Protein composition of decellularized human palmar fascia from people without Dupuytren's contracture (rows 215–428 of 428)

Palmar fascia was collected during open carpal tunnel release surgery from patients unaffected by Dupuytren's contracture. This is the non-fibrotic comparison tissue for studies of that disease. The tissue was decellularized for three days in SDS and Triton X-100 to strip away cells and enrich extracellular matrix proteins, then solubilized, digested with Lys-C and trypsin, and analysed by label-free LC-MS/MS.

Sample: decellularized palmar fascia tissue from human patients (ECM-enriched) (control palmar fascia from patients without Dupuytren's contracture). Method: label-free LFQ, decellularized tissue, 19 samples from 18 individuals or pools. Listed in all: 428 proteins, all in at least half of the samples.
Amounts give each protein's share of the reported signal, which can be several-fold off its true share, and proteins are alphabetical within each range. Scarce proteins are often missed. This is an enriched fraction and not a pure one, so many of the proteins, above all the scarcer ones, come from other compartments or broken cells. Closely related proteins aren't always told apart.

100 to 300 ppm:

| gene | accession | description | known location |
| --- | --- | --- | --- |
| AEBP1 | Q8IUX7 | Adipocyte enhancer-binding protein 1 | secreted and cytoplasm |
| ANXA5 | P08758 | Annexin A5 |  |
| C4B | P0C0L5 | Complement C4-B | secreted and synapse |
| C4BPA | P04003 | C4b-binding protein alpha chain | secreted |
| CDC42 | P60953 | Cell division control protein 42 homolog | cell membrane and cytoplasm |
| CHAD | O15335 | Chondroadherin | secreted and extracellular space |
| CLEC3B | P05452 | Tetranectin | secreted |
| CXCL12 | P48061 | Stromal cell-derived factor 1 | secreted |
| DCD | P81605 | Dermcidin | secreted and membrane |
| ECM1 | Q16610 | Extracellular matrix protein 1 | secreted and extracellular space |
| HNRNPA3 | P51991 | Heterogeneous nuclear ribonucleoprotein A3 | nucleus |
| HSPA1B/HSPA1A | P0DMV9 | Heat shock 70 kDa protein 1B | cytoplasm and cytoskeleton |
| IGHV4-38-2/IGHV4-30-4/IGHV4-61/… | P0DP08 | Immunoglobulin heavy variable 4-38-2 | secreted and cell membrane |
| IGKV1D-39/IGKV1-39/IGKV1-12/… | P04432 | Immunoglobulin kappa variable 1D-39 | secreted and cell membrane |
| LAMA4 | Q16363 | Laminin subunit alpha-4 | secreted and extracellular space |
| MYADM | Q96S97 | Myeloid-associated differentiation marker | membrane |
| MYH9 | P35579 | Myosin-9 | cytoplasm and cytoskeleton |
| NID2 | Q14112 | Nidogen-2 | secreted and extracellular space |
| PFN1 | P07737 | Profilin-1 | cytoplasm and cytoskeleton |
| PRDX2 | P32119 | Peroxiredoxin-2 | cytoplasm |
| RPS11 | P62280 | Small ribosomal subunit protein uS17 | cytoplasm and nucleus |
| SEMA3B | Q13214 | Semaphorin-3B | secreted and endoplasmic reticulum |
| SERPINF2 | P08697 | Alpha-2-antiplasmin | secreted |
| TINAGL1 | Q9GZM7 | Tubulointerstitial nephritis antigen-like | secreted |
| TUBA1A/TUBA3D/TUBA3C/… | Q71U36 | Tubulin alpha-1A chain | cytoplasm and cytoskeleton |
| VAT1 | Q99536 | Synaptic vesicle membrane protein VAT-1 homolog | cytoplasm and mitochondrion |

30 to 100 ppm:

| symbol | protein id | protein | known location |
| --- | --- | --- | --- |
| ACTR3 | P61158 | Actin-related protein 3 | cytoplasm and cytoskeleton |
| AHSG | P02765 | Alpha-2-HS-glycoprotein | secreted |
| AK1 | P00568 | Adenylate kinase isoenzyme 1 | cytoplasm |
| AKR1C1 | Q04828 | Aldo-keto reductase family 1 member C1 | cytoplasm and cytosol |
| AKR1C2 | P52895 | Aldo-keto reductase family 1 member C2 | cytoplasm and cytosol |
| ALDOA | P04075 | Fructose-bisphosphate aldolase A | cytoplasm and myofibril |
| ANG | P03950 | Angiogenin | secreted and nucleus |
| ANK1 | P16157 | Ankyrin-1 | cytoplasm and cytoskeleton |
| ANXA4 | P09525 | Annexin A4 | zymogen granule membrane |
| ANXA6 | P08133 | Annexin A6 | cytoplasm and melanosome |
| APOA2 | P02652 | Apolipoprotein A-II | secreted |
| APOB | P04114 | Apolipoprotein B-100 | cytoplasm and secreted |
| APRT | P07741 | Adenine phosphoribosyltransferase | cytoplasm |
| ARPC1B | O15143 | Actin-related protein 2/3 complex subunit 1B | cytoplasm and cytoskeleton |
| ATP1A1 | P05023 | Sodium/potassium-transporting ATPase subunit alpha-1 | cell membrane and basolateral cell membrane |
| BLVRB | P30043 | Flavin reductase (NADPH) | cytoplasm |
| C1QTNF5 | Q9BXJ0 | Complement C1q tumor necrosis factor-related protein 5 | secreted |
| C5 | P01031 | Complement C5 | secreted and target cell membrane |
| C7 | P10643 | Complement component C7 | secreted and target cell membrane |
| C8A | P07357 | Complement component C8 alpha chain | secreted and target cell membrane |
| C8B | P07358 | Complement component C8 beta chain | secreted and target cell membrane |
| C8G | P07360 | Complement component C8 gamma chain | secreted and target cell membrane |
| CAPZB | P47756 | F-actin-capping protein subunit beta | cytoplasm and cytoskeleton |
| CBR1 | P16152 | Carbonyl reductase [NADPH] 1 | cytoplasm |
| CCT6A | P40227 | T-complex protein 1 subunit zeta | cytoplasm |
| CD44 | P16070 | CD44 antigen | cell membrane and cell projection |
| CDH1 | P12830 | Cadherin-1 | cell junction and adherens junction |
| CFHR1 | Q03591 | Complement factor H-related protein 1 | secreted |
| CFHR5 | Q9BXR6 | Complement factor H-related protein 5 | secreted |
| CHRDL1 | Q9BU40 | Chordin-like protein 1 | secreted |
| CLIC1 | O00299 | Chloride intracellular channel protein 1 | nucleus and cytoplasm |
| CLIC4 | Q9Y696 | Chloride intracellular channel protein 4 | cytoplasm and cytoskeleton |
| CLTC | Q00610 | Clathrin heavy chain 1 | cytoplasmic vesicle membrane and membrane |
| CNN3 | Q15417 | Calponin-3 |  |
| CRIP1 | P50238 | Cysteine-rich protein 1 |  |
| CRYAB | P02511 | Alpha-crystallin B chain | cytoplasm and nucleus |
| CSTB | P04080 | Cystatin-B | cytoplasm and nucleus |
| CTSB | P07858 | Cathepsin B | lysosome and melanosome |
| CTSG | P08311 | Cathepsin G | cell membrane and cytoplasmic granule |
| DPYSL3 | Q14195 | Dihydropyrimidinase-related protein 3 | cytoplasm and cell projection |
| EHD2 | Q9NZN4 | EH domain-containing protein 2 | cell membrane and membrane |
| EIF5A/EIF5AL1/EIF5A2 | P63241 | Eukaryotic translation initiation factor 5A-1 | cytoplasm and nucleus |
| ELN | P15502 | Elastin | secreted and extracellular space |
| ENO1 | P06733 | Alpha-enolase | cytoplasm and cell membrane |
| FAM180A | Q6UWF9 | Protein FAM180A | secreted |
| FAM180B | Q6P0A1 | Protein FAM180B | secreted |
| FGF7 | P21781 | Fibroblast growth factor 7 | secreted |
| FHL1 | Q13642 | Four and a half LIM domains protein 1 | cytoplasm and nucleus |
| FLG2 | Q5D862 | Filaggrin-2 | cytoplasm and cytoplasmic granule |
| FSCN1 | Q16658 | Fascin | cytoplasm and cytosol |
| FTL | P02792 | Ferritin light chain | cytoplasmic vesicle and autophagosome |
| GNB1 | P62873 | Guanine nucleotide-binding protein G(I)/G(S)/G(T) subunit beta-1 |  |
| GSTP1 | P09211 | Glutathione S-transferase P | cytoplasm and mitochondrion |
| H1-0 | P07305 | Histone H1.0 | nucleus and chromosome |
| HNRNPK | P61978 | Heterogeneous nuclear ribonucleoprotein K | cytoplasm and nucleus |
| HNRNPM | P52272 | Heterogeneous nuclear ribonucleoprotein M | nucleus and nucleolus |
| HP | P00738 | Haptoglobin | secreted |
| HPSE2 | Q8WWQ2 | Inactive heparanase-2 | secreted and extracellular space |
| HSPA8 | P11142 | Heat shock cognate 71 kDa protein | cytoplasm and melanosome |
| IGFBP6 | P24592 | Insulin-like growth factor-binding protein 6 | secreted |
| IGHV1-18 | A0A0C4DH31 | Immunoglobulin heavy variable 1-18 | secreted and cell membrane |
| IGHV3-49 | A0A0A0MS15 | Immunoglobulin heavy variable 3-49 | secreted and cell membrane |
| IGHV3-7/IGHV3-21/IGHV3-48/… | P01780 | Immunoglobulin heavy variable 3-7 | secreted and cell membrane |
| IGKV1-5 | P01602 | Immunoglobulin kappa variable 1-5 | secreted and cell membrane |
| ISLR | O14498 | Immunoglobulin superfamily containing leucine-rich repeat protein | secreted |
| ITIH3 | Q06033 | Inter-alpha-trypsin inhibitor heavy chain H3 | secreted |
| ITIH4 | Q14624 | Inter-alpha-trypsin inhibitor heavy chain H4 | secreted |
| KERA | O60938 | Keratocan | secreted and extracellular space |
| KRAS/NRAS/HRAS | P01116 | GTPase KRas | cell membrane and endomembrane system |
| KRT6B | P04259 | Keratin, type II cytoskeletal 6B |  |
| LAMA2 | P24043 | Laminin subunit alpha-2 | secreted and extracellular space |
| LBP | P18428 | Lipopolysaccharide-binding protein | secreted and cytoplasmic granule membrane |
| LDHA | P00338 | L-lactate dehydrogenase A chain | cytoplasm |
| LIMA1 | Q9UHB6 | LIM domain and actin-binding protein 1 | cytoplasm and cell junction |
| LTBP4 | Q8N2S1 | Latent-transforming growth factor beta-binding protein 4 | secreted and extracellular space |
| MARCO | Q9UEW3 | Macrophage receptor MARCO | cell membrane |
| MDK | P21741 | Midkine | secreted |
| MEGF6 | O75095 | Multiple epidermal growth factor-like domains protein 6 | secreted |
| MMP3 | P08254 | Stromelysin-1 | secreted and extracellular space |
| MXRA5 | Q9NR99 | Matrix-remodeling-associated protein 5 | secreted |
| NTN1 | O95631 | Netrin-1 | secreted and cytoplasm |
| PCMT1 | P22061 | Protein-L-isoaspartate(D-aspartate) O-methyltransferase | cytoplasm and cytosol |
| PDGFRL | Q15198 | Platelet-derived growth factor receptor-like protein | secreted |
| PFKP | Q01813 | ATP-dependent 6-phosphofructokinase, platelet type | cytoplasm |
| PGK1 | P00558 | Phosphoglycerate kinase 1 | cytoplasm and cytosol |
| PGLYRP2 | Q96PD5 | N-acetylmuramoyl-L-alanine amidase | secreted and membrane |
| PRDX6 | P30041 | Peroxiredoxin-6 | cytoplasm and lysosome |
| PTGDS | P41222 | Prostaglandin-H2 D-isomerase | rough endoplasmic reticulum and nucleus |
| RAB1B/RAB1A | Q9H0U4 | Ras-related protein Rab-1B | cytoplasm and membrane |
| RAB5C | P51148 | Ras-related protein Rab-5C | cell membrane and early endosome membrane |
| RAB7A | P51149 | Ras-related protein Rab-7a | cytoplasmic vesicle and phagosome membrane |
| RAN | P62826 | GTP-binding nuclear protein Ran | nucleus and cytoplasm |
| RNASE4 | P34096 | Ribonuclease 4 | secreted |
| RPL10 | P27635 | Large ribosomal subunit protein uL16 | cytoplasm |
| RPL14 | P50914 | Large ribosomal subunit protein eL14 | cytoplasm |
| RPL15 | P61313 | Large ribosomal subunit protein eL15 | cytoplasm |
| RPL18A | Q02543 | Large ribosomal subunit protein eL20 | cytoplasm |
| RPL23 | P62829 | Large ribosomal subunit protein uL14 | cytoplasm |
| RPL27A | P46776 | Large ribosomal subunit protein uL15 | cytoplasm |
| RPL5 | P46777 | Large ribosomal subunit protein uL18 | cytoplasm and nucleus |
| RPL6 | Q02878 | Large ribosomal subunit protein eL6 | cytoplasm and cytosol |
| RPS16 | P62249 | Small ribosomal subunit protein uS9 | cytoplasm and nucleus |
| RPS2 | P15880 | Small ribosomal subunit protein uS5 | cytoplasm and nucleus |
| RPS3 | P23396 | Small ribosomal subunit protein uS3 | cytoplasm and nucleus |
| RPS4X | P62701 | Small ribosomal subunit protein eS4, X isoform | cytoplasm and nucleus |
| RRAS | P10301 | Ras-related protein R-Ras | cell membrane |
| RRBP1 | Q9P2E9 | Ribosome-binding protein 1 | endoplasmic reticulum |
| S100A7 | P31151 | Protein S100-A7 | cytoplasm and secreted |
| S100A8 | P05109 | Protein S100-A8 | secreted and cytoplasm |
| SELENOP | P49908 | Selenoprotein P | secreted |
| SEMA3C | Q99985 | Semaphorin-3C | secreted |
| SEPTIN7 | Q16181 | Septin-7 | cytoplasm and chromosome |
| SERPIND1 | P05546 | Heparin cofactor 2 |  |
| SERPINE2 | P07093 | Glia-derived nexin | secreted and extracellular space |
| SERPINF1 | P36955 | Pigment epithelium-derived factor | secreted and melanosome |
| SFRP1 | Q8N474 | Secreted frizzled-related protein 1 | secreted |
| SFRP2 | Q96HF1 | Secreted frizzled-related protein 2 | secreted |
| STOM | P27105 | Stomatin | cell membrane and cytoplasm |
| TLN1 | Q9Y490 | Talin-1 | cell projection and ruffle membrane |
| TMEM109 | Q9BVC6 | Voltage-gated monoatomic cation channel TMEM109 | nucleus and endoplasmic reticulum |
| TUBB2A | Q13885 | Tubulin beta-2A chain | cytoplasm and cytoskeleton |
| VDAC2 | P45880 | Non-selective voltage-gated ion channel VDAC2 | mitochondrion and membrane |
| WDR1 | O75083 | WD repeat-containing protein 1 | cytoplasm and cytoskeleton |
| WNT11 | O96014 | Protein Wnt-11 | secreted and extracellular space |
| WNT5B | Q9H1J7 | Protein Wnt-5b | secreted and extracellular space |
| YWHAE | P62258 | 14-3-3 protein epsilon | nucleus and cytoplasm |
| YWHAQ | P27348 | 14-3-3 protein theta | cytoplasm |
| YWHAZ | P63104 | 14-3-3 protein zeta/delta | cytoplasm and melanosome |

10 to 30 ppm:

| symbol | accession | description | known location |
| --- | --- | --- | --- |
| ACTR2 | P61160 | Actin-related protein 2 | cytoplasm and cytoskeleton |
| ALDH1A1 | P00352 | Aldehyde dehydrogenase 1A1 | cytoplasm and cytosol |
| ANXA11 | P50995 | Annexin A11 | cytoplasm and melanosome |
| APOD | P05090 | Apolipoprotein D | secreted |
| ARPC3 | O15145 | Actin-related protein 2/3 complex subunit 3 | cytoplasm and cytoskeleton |
| ARPC4 | P59998 | Actin-related protein 2/3 complex subunit 4 | cytoplasm and cytoskeleton |
| C17orf58 | Q2M2W7 | UPF0450 protein C17orf58 |  |
| C1QTNF4 | Q9BXJ3 | Complement C1q tumor necrosis factor-related protein 4 | secreted |
| C6 | P13671 | Complement component C6 | secreted and target cell membrane |
| CCDC80 | Q76M96 | Coiled-coil domain-containing protein 80 | secreted and extracellular space |
| CCT3 | P49368 | T-complex protein 1 subunit gamma | cytoplasm |
| CFB | P00751 | Complement factor B | secreted and cell surface |
| CKB | P12277 | Creatine kinase B-type | cytoplasm and cytosol |
| COL28A1 | Q2UY09 | Collagen alpha-1(XXVIII) chain | secreted and extracellular space |
| CP | P00450 | Ceruloplasmin | secreted |
| CRIP2 | P52943 | Cysteine-rich protein 2 |  |
| CTSD | P07339 | Cathepsin D | lysosome and melanosome |
| CYFIP1 | Q7L576 | Cytoplasmic FMR1-interacting protein 1 | cytoplasm and perinuclear region |
| DYNC1H1 | Q14204 | Cytoplasmic dynein 1 heavy chain 1 | cytoplasm and cytoskeleton |
| EFEMP1 | Q12805 | EGF-containing fibulin-like extracellular matrix protein 1 | secreted and extracellular space |
| EPB41L2 | O43491 | Band 4.1-like protein 2 | cytoplasm and cytoskeleton |
| FBLN5 | Q9UBX5 | Fibulin-5 | secreted and extracellular space |
| FIBIN | Q8TAL6 | Fin bud initiation factor homolog | secreted and Golgi |
| FRZB | Q92765 | Secreted frizzled-related protein 3 | secreted |
| FTH1 | P02794 | Ferritin heavy chain | cytoplasm and lysosome |
| FUS | P35637 | RNA-binding protein FUS | nucleus |
| GDI2 | P50395 | Rab GDP dissociation inhibitor beta | cytoplasm and membrane |
| GLUD1/GLUD2 | P00367 | Glutamate dehydrogenase 1, mitochondrial | mitochondrion and endoplasmic reticulum |
| GNA11/GNAQ | P29992 | Guanine nucleotide-binding protein subunit alpha-11 | cell membrane and cytoplasm |
| GNAS | Q5JWF2 | Guanine nucleotide-binding protein G(s) subunit alpha isoforms XLas | cell membrane and apical cell membrane |
| H4C1 | P62805 | Histone H4 | nucleus and chromosome |
| HMCN1 | Q96RW7 | Hemicentin-1 | secreted and extracellular space |
| HNRNPD | Q14103 | Heterogeneous nuclear ribonucleoprotein D0 | nucleus and cytoplasm |
| ILK | Q13418 | Scaffold protein ILK | cell junction and focal adhesion |
| LFNG | Q8NES3 | Beta-1,3-N-acetylglucosaminyltransferase lunatic fringe | Golgi |
| LGALS3 | P17931 | Galectin-3 | cytoplasm and nucleus |
| METRNL | Q641Q3 | Meteorin-like protein | secreted |
| MMRN1 | Q13201 | Multimerin-1 | secreted |
| PCBP2 | Q15366 | Poly(rC)-binding protein 2 | nucleus and cytoplasm |
| PLIN4 | Q96Q06 | Perilipin-4 | cell membrane and cytoplasm |
| PODN | Q7Z5L7 | Podocan | secreted and extracellular space |
| PRDX5 | P30044 | Peroxiredoxin-5, mitochondrial | mitochondrion and cytoplasm |
| PRG2 | P13727 | Bone marrow proteoglycan | secreted and cytoplasmic vesicle |
| RAB14 | P61106 | Ras-related protein Rab-14 | recycling endosome and early endosome membrane |
| RACK1 | P63244 | Small ribosomal subunit protein RACK1 | cell membrane and cytoplasm |
| RPL24 | P83731 | Large ribosomal subunit protein eL24 | cytoplasm |
| RPL9 | P32969 | Large ribosomal subunit protein uL6 | cytoplasm |
| RPS27/RPS27L | P42677 | Small ribosomal subunit protein eS27 | cytoplasm and nucleus |
| SERPINB1 | P30740 | Leukocyte elastase inhibitor | secreted and cytoplasm |
| SNX9 | Q9Y5X1 | Sorting nexin-9 | cytoplasmic vesicle membrane and cell membrane |
| SPTA1 | P02549 | Spectrin alpha chain, erythrocytic 1 | cytoplasm and cytoskeleton |
| TAGLN2 | P37802 | Transgelin-2 |  |
| TNS1 | Q9HBL0 | Tensin-1 | cell surface and cell junction |
| TPI1 | P60174 | Triosephosphate isomerase | cytoplasm |
| WNT9A | O14904 | Protein Wnt-9a | secreted and extracellular space |

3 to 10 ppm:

| gene name | protein id | name | known location |
| --- | --- | --- | --- |
| ITIH5 | Q86UX2 | Inter-alpha-trypsin inhibitor heavy chain H5 | secreted |
| LAMB1 | P07942 | Laminin subunit beta-1 | secreted and extracellular space |
| SPTAN1 | Q13813 | Spectrin alpha chain, non-erythrocytic 1 | cytoplasm and cytoskeleton |
| TGM2 | P21980 | Protein-glutamine gamma-glutamyltransferase 2 | cytoplasm and cytosol |

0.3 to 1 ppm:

| gene name | accession | description | known location |
| --- | --- | --- | --- |
| TTN | Q8WZ42 | Titin | cytoplasm and nucleus |